cobH (Precorrin-8X methylmutase), Pseudomonas aeruginosa

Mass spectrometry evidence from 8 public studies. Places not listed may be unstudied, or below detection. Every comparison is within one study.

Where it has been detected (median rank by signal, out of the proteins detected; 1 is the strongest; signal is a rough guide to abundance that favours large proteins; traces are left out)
• cultured cells (Pseudomonas aeruginosa with Pseudomonas phage WCHPA-P1) [rank 1200 of 3400 (1 study)]
• cultured cells (Pseudomonas aeruginosa with Pseudomonas phage phiKZ) [rank 1400 of 3000 (2 studies)]
• cultured cells [rank 1500 of 3300 (5 studies, 1400 to 1700)]

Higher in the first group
• nutrient-replete growth vs 48 h nitrogen starvation, in Pseudomonas aeruginosa UCBPP-PA14 cells in MOPS minimal medium: 30x (n=4)

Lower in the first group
• hydrogen peroxide (2 h) vs untreated 2 h control, in Pseudomonas aeruginosa clinical isolate LESB58 grown in cation-adjusted Mueller-Hinton broth: 5.5x (n=4)
• carbenicillin (4 h) vs untreated 4 h control, in Pseudomonas aeruginosa clinical isolate LESB58 grown in cation-adjusted Mueller-Hinton broth: 3.2x (n=4)
• oxaborole-resistant mutant 5 vs wild type, in Pseudomonas aeruginosa cultured in LB medium to early stationary phase: 2x (n=4)
• oxaborole-resistant mutant 7 vs wild type, in Pseudomonas aeruginosa cultured in LB medium to early stationary phase: 1.5x (n=4)